Title: Saccharomyces cerevisiae DSS1 (Exoribonuclease II, mitochondrial)

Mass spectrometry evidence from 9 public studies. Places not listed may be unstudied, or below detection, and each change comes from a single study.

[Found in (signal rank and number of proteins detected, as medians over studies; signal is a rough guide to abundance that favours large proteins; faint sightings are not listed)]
- cultured cells: rank 1900 of 3700 (6 studies, 760 to 3000)

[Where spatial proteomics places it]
- mitochondrion: yeast cells

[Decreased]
- nitrogen limitation (C/N 30) vs carbon limitation, in Saccharomyces cerevisiae chemostat cultures at dilution rate 0.2 per hour: 1.3x (n=2)
- nitrogen limitation (C/N 50) vs carbon limitation, in Saccharomyces cerevisiae chemostat cultures at dilution rate 0.2 per hour: 1.7x (n=2)
- nitrogen limitation (C/N 115) vs carbon limitation, in Saccharomyces cerevisiae chemostat cultures at dilution rate 0.2 per hour: 2.1x (n=2)
- prior heat shock vs no heat shock, 1 h glucose starvation, in haploid Saccharomyces cerevisiae cells grown in SCD medium: 1.8x (n=4)

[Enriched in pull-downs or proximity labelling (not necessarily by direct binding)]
- FLAG-tagged Jlp2 pull-down vs HA-tagged Jlp2 control, in anti-FLAG pull-downs from Saccharomyces cerevisiae cells: 46x (n=4)